RHTO_02978 Plasma membrane protein, Rhodotorula toruloides

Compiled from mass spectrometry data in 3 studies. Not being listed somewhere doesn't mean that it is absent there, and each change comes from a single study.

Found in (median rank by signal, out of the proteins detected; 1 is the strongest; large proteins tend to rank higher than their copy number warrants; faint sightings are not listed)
- cultured cells | #740 of 2800 (3 studies, 690 to 1900)

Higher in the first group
- xylose vs glucose as sole carbon source — Rhodotorula toruloides CBS 14 cells grown in batch bioreactor cultures under nitrogen limitation — 1.5× (n=3)
- 120 h stationary phase vs 48 h exponential phase — Rhodotorula toruloides cells grown on xylose in batch bioreactors — 2.1× (n=3)
- 168 h late stationary phase vs 48 h exponential phase — Rhodotorula toruloides cells grown on xylose in batch bioreactors — 2.3× (n=3)